== Toxoplasma gondii putative glutamine amidotransferase subunit pdxt (TGGT1_281490) ==

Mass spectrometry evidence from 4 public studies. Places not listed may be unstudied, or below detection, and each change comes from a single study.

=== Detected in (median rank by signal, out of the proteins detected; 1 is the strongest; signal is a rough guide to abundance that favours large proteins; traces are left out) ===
cultured cells: no. 1800 of 2600 (1 study)
tachyzoites: no. 2700 of 4800 (2 studies, 2600 to 2900)

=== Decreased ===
1% oxygen vs 21% oxygen, in parasites with RNA-binding-deficient TgPRO mutant [Toxoplasma gondii tachyzoites (RH dKU80 background) complemented with TgPRO, grown in human fibroblasts and isolated]: 1.3-fold (n=3)